# Caenorhabditis elegans gst-29 (Glutathione S-Transferase) [Q9NAB1]

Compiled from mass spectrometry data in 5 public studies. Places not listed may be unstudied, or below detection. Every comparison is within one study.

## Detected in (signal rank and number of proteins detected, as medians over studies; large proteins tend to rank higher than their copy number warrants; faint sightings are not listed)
* dauer larva	rank 1700 of 3100 (1 study)

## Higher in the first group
* lin-52(n771) mutant vs wild type, both mock-treated, in whole L1 larvae of Caenorhabditis elegans: 1.6-fold (n=5)
* lin-52(n771) mutant vs wild type, both UV-B irradiated (60 mJ/cm2, 6 h), in whole L1 larvae of Caenorhabditis elegans: 1.9-fold (n=5)
* daf-2(e1370) vs wild type, both at day 15 of adulthood, in whole adult C. elegans worms: quantified only in daf-2 day 15 (n=4)

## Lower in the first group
* L3 larvae (exiting dauer) vs dauer larvae, in whole daf-2(e1370) mutant Caenorhabditis elegans larvae: 3-fold (n=3)
* added Sip1 vs no added chaperone, in soluble fraction of lysate from non-synchronized hsp-17 deletion Caenorhabditis elegans heated at 37 °C: 1.7-fold (n=4)
* vhl-1(ok161) mutant vs wild type, in young adult Caenorhabditis elegans worms: 3.8-fold (n=3)